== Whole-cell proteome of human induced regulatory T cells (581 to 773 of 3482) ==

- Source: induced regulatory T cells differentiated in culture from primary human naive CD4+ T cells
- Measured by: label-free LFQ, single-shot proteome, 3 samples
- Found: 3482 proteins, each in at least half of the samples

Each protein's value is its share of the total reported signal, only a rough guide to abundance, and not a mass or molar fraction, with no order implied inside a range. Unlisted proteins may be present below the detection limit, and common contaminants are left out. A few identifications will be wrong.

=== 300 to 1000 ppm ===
- DDT/DDTL
- GRB2
- NUDT4/NUDT11/NUDT10
- RAB7A
- TARS1
- TES

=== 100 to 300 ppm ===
- ABCF1
- ABHD14B
- ACAP1
- ACIN1
- ADD1
- ALYREF
- ANKRD44
- ANP32B
- AP2A1
- ATP5F1C
- ATP5PB
- BACC1
- BCAP31
- BTF3
- BUB3
- CAPN1
- CBFB
- CBX5
- CD3E
- CD5
- CDC37
- CELF2
- CHCHD3
- CHMP4B
- COPB1
- COPG1
- CORO7
- COX5A
- CPSF6
- CRLF3
- CRYZ
- CYCS
- CYFIP2
- DCPS
- DCTN2
- DDOST
- DDX21
- DDX39B
- DDX46
- DDX6
- DEF6
- DKC1
- DLD
- DLST
- DNPH1
- DOCK8
- EEF1B2
- EIF2S1
- EIF3D
- EIF3E
- EIF3I
- EIF4B
- EIF4H
- ELOB
- EML4
- ERAP1
- ERAP2
- ERO1A
- ESD
- ETHE1
- EWSR1
- FAM120A
- FARSB
- FEN1
- FH
- FKBP1A
- FKBP3
- FKBP4
- FKBP5
- FTH1
- FTL
- FUS
- GBP2
- GDI1
- GTF2I
- H1-0
- H3C15
- HCFC1
- HDAC1
- HPRT1
- HYOU1
- IARS1
- INPP5D
- IQGAP2
- ISG20
- ITGB2
- KIF5B
- LAMP1
- LCK
- LMAN1
- LONP1
- LPXN
- MAPK1
- MARS1
- MAT2A
- MAT2B
- ME2
- MTDH
- MX1
- NACA
- NAPA
- NNT
- NSFL1C
- NUDT21
- NUP210
- NUP50
- NUTF2
- OSTF1
- PCMT1
- PDS5A
- PGD
- PGM2
- PML
- PPA2
- PPP1R2/PPP1R2B
- PRKAR1A
- PSAT1
- PSMA2
- PSMB10
- PSMB3
- PSMC1
- PSMC3
- PSMC5
- PSMD13
- PSMD3
- PSMD7
- PTGES3
- PYGB
- QARS1
- RANBP2
- RARS1
- RBM3
- RBM39
- RCC2
- RPA1
- RPA2
- RPL23
- RPS15
- RSL1D1
- RTRAF
- RUVBL1
- SARS1
- SCP2
- SF1
- SF3A3
- SH3BGRL
- SH3BP1
- SLC25A24
- SLC25A5
- SLC3A2
- SLFN5
- SMARCA5
- SMARCC2
- SMC4
- SNRNP70
- SNRPA
- SNRPB/SNRPN
- SNRPD3
- SNX1
- SOD2
- SRRM2
- SSRP1
- STK24
- SUGT1
- SYNE2
- TAF15
- TARDBP
- TBCA
- TCERG1
- TCOF1
- TMOD3
- TOP1
- TPP1
- TRA2B
- TSTD1
- UBA2
- UBA6
- UBE2D3/UBE2D2
- UBE2L3/UBE2L5
- UBE2V1
- UPF1
- USP14
- USP5
- USP7
- VCL
- VDAC3
- ZYX